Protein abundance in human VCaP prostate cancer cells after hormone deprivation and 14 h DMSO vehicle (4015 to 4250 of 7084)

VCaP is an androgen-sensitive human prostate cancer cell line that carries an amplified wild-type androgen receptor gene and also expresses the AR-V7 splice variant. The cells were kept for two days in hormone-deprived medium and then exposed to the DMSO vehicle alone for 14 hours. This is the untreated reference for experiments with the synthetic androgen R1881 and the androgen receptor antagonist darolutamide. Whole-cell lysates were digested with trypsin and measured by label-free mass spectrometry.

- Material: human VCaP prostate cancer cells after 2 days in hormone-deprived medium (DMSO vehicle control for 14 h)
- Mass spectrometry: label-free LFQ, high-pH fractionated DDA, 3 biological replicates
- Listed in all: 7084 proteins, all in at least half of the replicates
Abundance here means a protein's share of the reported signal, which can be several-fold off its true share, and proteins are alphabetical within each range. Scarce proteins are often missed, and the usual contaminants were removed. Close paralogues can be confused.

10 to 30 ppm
ACTL6B (Actin-like protein 6B) [O94805]; ACYP2 (Acylphosphatase-2) [P14621]; AFF4 (AF4/FMR2 family member 4) [Q9UHB7]; AGPAT5 (1-acyl-sn-glycerol-3-phosphate acyltransferase epsilon) [Q9NUQ2]; ALG2 (Alpha-1,3/1,6-mannosyltransferase ALG2) [Q9H553]; ALG6 (Dolichyl pyrophosphate Man9GlcNAc2 alpha-1,3-glucosyltransferase) [Q9Y672]; ANKHD1 (Ankyrin repeat and KH domain-containing protein 1) [Q8IWZ3]; ARAP1 (Arf-GAP with Rho-GAP domain, ANK repeat and PH domain-containing protein 1) [Q96P48]; ARG2 (Arginase-2, mitochondrial) [P78540]; ARL15 (ADP-ribosylation factor-like protein 15) [Q9NXU5]; ARMH3 (Armadillo-like helical domain-containing protein 3) [Q5T2E6]; ASCC1 (Activating signal cointegrator 1 complex subunit 1) [Q8N9N2]; ASNS (Asparagine synthetase [glutamine-hydrolyzing]) [P08243]; ATG101 (Autophagy-related protein 101) [Q9BSB4]; BACC1 (BPTF-associated chromatin complex component 1) [Q8IXM2].
BAZ2A (Bromodomain adjacent to zinc finger domain protein 2A) [Q9UIF9]; BCAR1 (Breast cancer anti-estrogen resistance protein 1) [P56945]; BCL9 (B-cell CLL/lymphoma 9 protein) [O00512]; BLTP2 (Bridge-like lipid transfer protein family member 2) [Q14667]; BRAP (BRCA1-associated protein) [Q7Z569]; BRSK2 (Serine/threonine-protein kinase BRSK2) [Q8IWQ3]; BSDC1 (BSD domain-containing protein 1) [Q9NW68]; C1orf52 (UPF0690 protein C1orf52) [Q8N6N3]; C6orf132 (Uncharacterized protein C6orf132) [Q5T0Z8]; CAMKK2 (Calcium/calmodulin-dependent protein kinase kinase 2) [Q96RR4]; CASP7 (Caspase-7) [P55210]; CCDC85C (Coiled-coil domain-containing protein 85C) [A6NKD9]; CCDC86 (Coiled-coil domain-containing protein 86) [Q9H6F5]; CD2BP2 (CD2 antigen cytoplasmic tail-binding protein 2) [O95400]; CDCP1 (CUB domain-containing protein 1) [Q9H5V8].
CEPT1 (Choline/ethanolaminephosphotransferase 1) [Q9Y6K0]; CIAO2B (Cytosolic iron-sulfur assembly component 2B) [Q9Y3D0]; CMAS (N-acylneuraminate cytidylyltransferase) [Q8NFW8]; CMC1 (COX assembly mitochondrial protein homolog) [Q7Z7K0]; COLGALT1 (Procollagen galactosyltransferase 1) [Q8NBJ5]; COMMD9 (COMM domain-containing protein 9) [Q9P000]; COQ8A (Atypical kinase COQ8A, mitochondrial) [Q8NI60]; COX20 (Cytochrome c oxidase assembly protein COX20, mitochondrial) [Q5RI15]; COX7A2L (Cytochrome c oxidase subunit 7A2-like, mitochondrial) [O14548]; CTCF (Transcriptional repressor CTCF) [P49711]; CTDSPL2 (CTD small phosphatase-like protein 2) [Q05D32]; CTH (Cystathionine gamma-lyase) [P32929]; CTTNBP2NL (CTTNBP2 N-terminal-like protein) [Q9P2B4]; CUSTOS (Protein CUSTOS) [Q96C57]; DCAF8 (DDB1- and CUL4-associated factor 8) [Q5TAQ9].
DCP1B (mRNA-decapping enzyme 1B) [Q8IZD4]; DCTN6 (Dynactin subunit 6) [O00399]; DDX3Y (ATP-dependent RNA helicase DDX3Y) [O15523]; DNAJC10 (DnaJ homolog subfamily C member 10) [Q8IXB1]; DNAJC17 (DnaJ homolog subfamily C member 17) [Q9NVM6]; DPH2 (2-(3-amino-3-carboxypropyl)histidine synthase subunit 2) [Q9BQC3]; DSN1 (Kinetochore-associated protein DSN1 homolog) [Q9H410]; DTNB (Dystrobrevin beta) [O60941]; DUS1L (tRNA-dihydrouridine(16/17) synthase [NAD(P)(+)]-like) [Q6P1R4]; EED (Polycomb protein EED) [O75530]; EGFR (Epidermal growth factor receptor) [P00533]; ENSP00000354508.3; ENSP00000368699.4; ENSP00000421922.1; ENSP00000450741.1.
ENSP00000492684.1; EPN1 (Epsin-1) [Q9Y6I3]; ERI3 (ERI1 exoribonuclease 3) [O43414]; EXOC2 (Exocyst complex component 2) [Q96KP1]; FAM120B (Constitutive coactivator of peroxisome proliferator-activated receptor gamma) [Q96EK7]; FAM133B/FAM133A (Protein FAM133B) [Q5BKY9]; FAM234B (Protein FAM234B) [A2RU67]; FBXL18 (F-box/LRR-repeat protein 18) [Q96ME1]; FLYWCH2 (FLYWCH family member 2) [Q96CP2]; FNBP1 (Formin-binding protein 1) [Q96RU3]; GATAD1 (GATA zinc finger domain-containing protein 1) [Q8WUU5]; GEMIN8 (Gem-associated protein 8) [Q9NWZ8]; GET4 (Golgi to ER traffic protein 4 homolog) [Q7L5D6]; GLUL (Glutamine synthetase) [P15104]; GNL3L (Guanine nucleotide-binding protein-like 3-like protein) [Q9NVN8].
GNPTG (N-acetylglucosamine-1-phosphotransferase subunit gamma) [Q9UJJ9]; GSK3B (Glycogen synthase kinase-3 beta) [P49841]; GSTCD (Glutathione S-transferase C-terminal domain-containing protein) [Q8NEC7]; HARS2 (Histidine--tRNA ligase, mitochondrial) [P49590]; HERC1 (Probable E3 ubiquitin-protein ligase HERC1) [Q15751]; HIKESHI (Protein Hikeshi) [Q53FT3]; HINT3 (Adenosine 5'-monophosphoramidase HINT3) [Q9NQE9]; HK2 (Hexokinase-2) [P52789]; HMCES (Abasic site processing protein HMCES) [Q96FZ2]; HSD17B7 (3-keto-steroid reductase/17-beta-hydroxysteroid dehydrogenase 7) [P56937]; IFT25 (Intraflagellar transport protein 25 homolog) [Q9Y547]; IGF2BP2 (Insulin-like growth factor 2 mRNA-binding protein 2) [Q9Y6M1]; IKBKB (Inhibitor of nuclear factor kappa-B kinase subunit beta) [O14920]; INTS12 (Integrator complex subunit 12) [Q96CB8]; INTS9 (Integrator complex subunit 9) [Q9NV88].
ITGA1 (Integrin alpha-1) [P56199]; KBTBD2 (Kelch repeat and BTB domain-containing protein 2) [Q8IY47]; KCTD3 (BTB/POZ domain-containing protein KCTD3) [Q9Y597]; KDM5C (Lysine-specific demethylase 5C) [P41229]; KIFC1 (Kinesin-like protein KIFC1) [Q9BW19]; LAMTOR2 (Ragulator complex protein LAMTOR2) [Q9Y2Q5]; LMF2 (Lipase maturation factor 2) [Q9BU23]; LSM14B (Protein LSM14 homolog B) [Q9BX40]; LSM3 (U6 snRNA-associated Sm-like protein LSm3) [P62310]; LYRM2 (LYR motif-containing protein 2) [Q9NU23]; MACROD2 (ADP-ribose glycohydrolase MACROD2) [A1Z1Q3]; MAEA (E3 ubiquitin-protein transferase MAEA) [Q7L5Y9]; MAP1B (Microtubule-associated protein 1B) [P46821]; MAPK12 (Mitogen-activated protein kinase 12) [P53778]; MAPRE3 (Microtubule-associated protein RP/EB family member 3) [Q9UPY8].
MBP (Myelin basic protein) [P02686]; MCEE (Methylmalonyl-CoA epimerase, mitochondrial) [Q96PE7]; MCM3AP (Germinal-center associated nuclear protein) [O60318]; MCRIP1 (Mapk-regulated corepressor-interacting protein 1) [C9JLW8]; MICAL1 ([F-actin]-monooxygenase MICAL1) [Q8TDZ2]; MOSPD2 (Motile sperm domain-containing protein 2) [Q8NHP6]; MRPS24 (Small ribosomal subunit protein uS3m) [Q96EL2]; MTERF3 (Transcription termination factor 3, mitochondrial) [Q96E29]; MTHFS (5-formyltetrahydrofolate cyclo-ligase) [P49914]; MTMR14 (Phosphatidylinositol-3,5-bisphosphate 3-phosphatase MTMR14) [Q8NCE2]; MTMR6 (Phosphatidylinositol-3,5-bisphosphate 3-phosphatase MTMR6) [Q9Y217]; NAPB (Beta-soluble NSF attachment protein) [Q9H115]; NBR1 (Next to BRCA1 gene 1 protein) [Q14596]; NCAPD3 (Condensin-2 complex subunit D3) [P42695]; NCOA6 (Nuclear receptor coactivator 6) [Q14686].
NDRG2 (Protein NDRG2) [Q9UN36]; NDUFB11 (NADH dehydrogenase [ubiquinone] 1 beta subcomplex subunit 11, mitochondrial) [Q9NX14]; NECTIN2 (Nectin-2) [Q92692]; NEMP1 (Nuclear envelope integral membrane protein 1) [O14524]; NF2 (Merlin) [P35240]; NFKBIA (NF-kappa-B inhibitor alpha) [P25963]; NIN (Ninein) [Q8N4C6]; NKIRAS2 (NF-kappa-B inhibitor-interacting Ras-like protein 2) [Q9NYR9]; NOSIP (Nitric oxide synthase-interacting protein) [Q9Y314]; NR1D2 (Nuclear receptor subfamily 1 group D member 2) [Q14995]; PARN (Poly(A)-specific ribonuclease PARN) [O95453]; PARS2 (Probable proline--tRNA ligase, mitochondrial) [Q7L3T8]; PATL1 (Protein PAT1 homolog 1) [Q86TB9]; PCP4 (Calmodulin regulator protein PCP4) [P48539]; PCTP (Phosphatidylcholine transfer protein) [Q9UKL6].
PDSS2 (All trans-polyprenyl-diphosphate synthase PDSS2) [Q86YH6]; PDXP (Chronophin) [Q96GD0]; PEX6 (Peroxisomal ATPase PEX6) [Q13608]; PHC2 (Polyhomeotic-like protein 2) [Q8IXK0]; PHKA2 (Phosphorylase b kinase regulatory subunit alpha, liver isoform) [P46019]; PIAS1 (E3 SUMO-protein ligase PIAS1) [O75925]; PIEZO1 (Piezo-type mechanosensitive ion channel component 1) [Q92508]; PIP4K2C (Phosphatidylinositol 5-phosphate 4-kinase type-2 gamma) [Q8TBX8]; PLEKHF2 (Pleckstrin homology domain-containing family F member 2) [Q9H8W4]; PMS1 (PMS1 protein homolog 1) [P54277]; PODXL (Podocalyxin) [O00592]; POMGNT1 (Protein O-linked-mannose beta-1,2-N-acetylglucosaminyltransferase 1) [Q8WZA1]; POU2F1 (POU domain, class 2, transcription factor 1) [P14859]; PPFIBP2 (Liprin-beta-2) [Q8ND30]; PPIL3 (Peptidyl-prolyl cis-trans isomerase-like 3) [Q9H2H8].
PPP2R2D (Serine/threonine-protein phosphatase 2A 55 kDa regulatory subunit B delta isoform) [Q66LE6]; PPP4R3B (Serine/threonine-protein phosphatase 4 regulatory subunit 3B) [Q5MIZ7]; PRIM1 (DNA primase small subunit) [P49642]; PRMT3 (Protein arginine N-methyltransferase 3) [O60678]; PROCR (Endothelial protein C receptor) [Q9UNN8]; PRR14L (Protein PRR14L) [Q5THK1]; PSMB8 (Proteasome subunit beta type-8) [P28062]; PSMG2 (Proteasome assembly chaperone 2) [Q969U7]; PXDN (Peroxidasin homolog) [Q92626]; RAB17 (Ras-related protein Rab-17) [Q9H0T7]; RABGEF1 (Rab5 GDP/GTP exchange factor) [Q9UJ41]; RANBP6 (Ran-binding protein 6) [O60518]; RBMX2 (RNA-binding motif protein, X-linked 2) [Q9Y388]; RBSN (Rabenosyn-5) [Q9H1K0]; RETSAT (All-trans-retinol 13,14-reductase) [Q6NUM9].
RFX3 (Transcription factor RFX3) [P48380]; RNASET2 (Ribonuclease T2) [O00584]; RNF13 (E3 ubiquitin-protein ligase RNF13) [O43567]; RNF169 (E3 ubiquitin-protein ligase RNF169) [Q8NCN4]; RPGRIP1L (Protein fantom) [Q68CZ1]; SDHAF1 (Succinate dehydrogenase assembly factor 1, mitochondrial) [A6NFY7]; SFSWAP (Splicing factor, suppressor of white-apricot homolog) [Q12872]; SFT2D2 (Vesicle transport protein SFT2B) [O95562]; SIRT1 (NAD-dependent protein deacetylase sirtuin-1) [Q96EB6]; SIRT2 (NAD-dependent protein deacetylase sirtuin-2) [Q8IXJ6]; SLC25A19 (Mitochondrial thiamine pyrophosphate carrier) [Q9HC21]; SLC26A2 (Sulfate transporter) [P50443]; SLC30A4 (Probable proton-coupled zinc antiporter SLC30A4) [O14863]; SLC30A5 (Proton-coupled zinc antiporter SLC30A5) [Q8TAD4]; SMAD5 (Mothers against decapentaplegic homolog 5) [Q99717].
SMAP1 (Stromal membrane-associated protein 1) [Q8IYB5]; SMAP2 (Stromal membrane-associated protein 2) [Q8WU79]; SMN1 (Survival motor neuron protein) [Q16637]; SNRK (SNF-related serine/threonine-protein kinase) [Q9NRH2]; SPECC1 (Cytospin-B) [Q5M775]; SPINT2 (Kunitz-type protease inhibitor 2) [O43291]; SQOR (Sulfide:quinone oxidoreductase, mitochondrial) [Q9Y6N5]; SRCAP (Helicase SRCAP) [Q6ZRS2]; SRPK2 (SRSF protein kinase 2) [P78362]; SRSF4 (Serine/arginine-rich splicing factor 4) [Q08170]; SSNA1 (Microtubule nucleation factor SSNA1) [O43805]; SSU72 (RNA polymerase II subunit A C-terminal domain phosphatase SSU72) [Q9NP77]; STK25 (Serine/threonine-protein kinase 25) [O00506]; STX4 (Syntaxin-4) [Q12846]; SYTL1 (Synaptotagmin-like protein 1) [Q8IYJ3].
SYVN1 (E3 ubiquitin-protein ligase synoviolin) [Q86TM6]; TAB1 (TGF-beta-activated kinase 1 and MAP3K7-binding protein 1) [Q15750]; TARS3 (Threonine--tRNA ligase 2, cytoplasmic) [A2RTX5]; TBC1D17 (TBC1 domain family member 17) [Q9HA65]; TC2N (Tandem C2 domains nuclear protein) [Q8N9U0]; TCIRG1 (V-type proton ATPase 116 kDa subunit a 3) [Q13488]; TFB2M (Dimethyladenosine transferase 2, mitochondrial) [Q9H5Q4]; TIMM17B (Mitochondrial import inner membrane translocase subunit Tim17-B) [O60830]; TMCC3 (Transmembrane and coiled-coil domain protein 3) [Q9ULS5]; TMED5 (Transmembrane emp24 domain-containing protein 5) [Q9Y3A6]; TMEM168 (Transmembrane protein 168) [Q9H0V1]; TMEM263 (Transmembrane protein 263) [Q8WUH6]; TMX4 (Thioredoxin-related transmembrane protein 4) [Q9H1E5]; TPMT (Thiopurine S-methyltransferase) [P51580]; TPRKB (EKC/KEOPS complex subunit TPRKB) [Q9Y3C4].
TPX2 (Targeting protein for Xklp2) [Q9ULW0]; TRAPPC5 (Trafficking protein particle complex subunit 5) [Q8IUR0]; TRMT11 (tRNA (guanine(10)-N(2))-methyltransferase TRMT11) [Q7Z4G4]; TRPM4 (Transient receptor potential cation channel subfamily M member 4) [Q8TD43]; TSEN2 (tRNA-splicing endonuclease subunit Sen2) [Q8NCE0]; TSEN34 (tRNA-splicing endonuclease subunit Sen34) [Q9BSV6]; TXNL4A (Thioredoxin-like protein 4A) [P83876]; UBE2V2 (Ubiquitin-conjugating enzyme E2 variant 2) [Q15819]; UBP1 (Upstream-binding protein 1) [Q9NZI7]; UCHL1 (Ubiquitin carboxyl-terminal hydrolase isozyme L1) [P09936]; URI1 (Unconventional prefoldin RPB5 interactor 1) [O94763]; USP3 (Ubiquitin carboxyl-terminal hydrolase 3) [Q9Y6I4]; VARS2 (Valine--tRNA ligase, mitochondrial) [Q5ST30]; WASF2 (Actin-binding protein WASF2) [Q9Y6W5]; XPNPEP3 (Xaa-Pro aminopeptidase 3) [Q9NQH7].
YIF1A (Protein YIF1A) [O95070]; YPEL5 (Protein yippee-like 5) [P62699]; ZC3H7B (Zinc finger CCCH domain-containing protein 7B) [Q9UGR2]; ZFP62 (Zinc finger protein 62 homolog) [Q8NB50]; ZGPAT (Zinc finger CCCH-type with G patch domain-containing protein) [Q8N5A5]; ZNF318 (Zinc finger protein 318) [Q5VUA4]; ZNF512 (Zinc finger protein 512) [Q96ME7]; ZNF592 (Zinc finger protein 592) [Q92610]; ZNF622 (Cytoplasmic 60S subunit biogenesis factor ZNF622) [Q969S3]; ZNHIT2 (Zinc finger HIT domain-containing protein 2) [Q9UHR6]; ZYX (Zyxin) [Q15942].